# CADM2 Cell adhesion molecule 2 in Bos taurus

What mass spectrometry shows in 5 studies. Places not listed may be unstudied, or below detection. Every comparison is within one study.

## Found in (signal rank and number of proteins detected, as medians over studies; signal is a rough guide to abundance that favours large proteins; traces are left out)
* cerebral cortex; #170 of 1200 (1 study)
* vitreous humor; #250 of 1200 (1 study)
* arcuate nucleus; #1700 of 4300 (1 study)

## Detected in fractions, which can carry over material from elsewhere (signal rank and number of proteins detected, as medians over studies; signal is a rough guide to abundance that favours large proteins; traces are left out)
* rod outer segments, membranes; #63 of 2900 (1 study)
* lens cortex, insoluble fraction; #290 of 1200 (1 study)

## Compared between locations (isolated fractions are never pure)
* outer cortex region 1 vs outer cortex region 2, in insoluble fraction of lens cortex fiber cells from bovine lenses: 2.4-fold lower (n=4)